**UMP-CMP kinase (CMPK), Gallus gallus**

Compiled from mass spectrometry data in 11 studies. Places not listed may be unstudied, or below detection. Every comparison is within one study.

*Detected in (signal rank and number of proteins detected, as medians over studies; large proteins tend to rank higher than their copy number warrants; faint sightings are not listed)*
- DF-1 cells (Gallus gallus with Infectious bursal disease virus)	#240 of 2900 (1 study)
- midbrain	#390 of 5800 (1 study)
- brain	#440 of 6300 (1 study)
- DF-1 cells	#360 of 2800 (1 study)
- DT40 cells	#680 of 5100 (2 studies, 570 to 780)
- embryonic fibroblasts	#560 of 2300 (1 study)
- liver	#750 of 3300 (2 studies, 620 to 890)
- bursa of Fabricius (Gallus gallus with Reticuloendotheliosis virus)	#1000 of 5600 (1 study)
- breast muscle	#840 of 1300 (1 study)

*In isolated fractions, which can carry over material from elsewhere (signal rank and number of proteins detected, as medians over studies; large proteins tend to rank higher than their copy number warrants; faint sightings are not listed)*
- DT40 cells, chromatin	#1100 of 4200 (1 study)

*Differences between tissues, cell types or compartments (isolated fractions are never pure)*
- Gallus gallus embryo cells | migrasomes (collagen) vs cell body | 1.6x lower (n=3)
- Gallus gallus embryo cells | migrasomes (trypsin) vs cell body | 1.7x lower (n=2)